Title: Saccharomyces cerevisiae Small ribosomal subunit protein uS12B (RPS23B)

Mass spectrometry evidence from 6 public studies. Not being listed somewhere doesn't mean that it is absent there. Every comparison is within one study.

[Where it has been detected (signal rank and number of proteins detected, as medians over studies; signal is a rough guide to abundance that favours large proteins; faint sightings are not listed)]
- yeast bread (Triticum aestivum with Saccharomyces cerevisiae): no. 750 of 1400 (1 study)

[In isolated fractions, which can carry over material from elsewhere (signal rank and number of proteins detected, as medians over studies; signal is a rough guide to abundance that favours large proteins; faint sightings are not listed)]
- cultured cells, ribosomes: no. 46 of 1900 (1 study)
- cultured cells, chromatin: no. 180 of 4300 (2 studies, 48 to 310)
- cultured cells, vacuolar membrane: no. 480 of 2600 (1 study)

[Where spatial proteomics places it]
- ribosome: yeast cells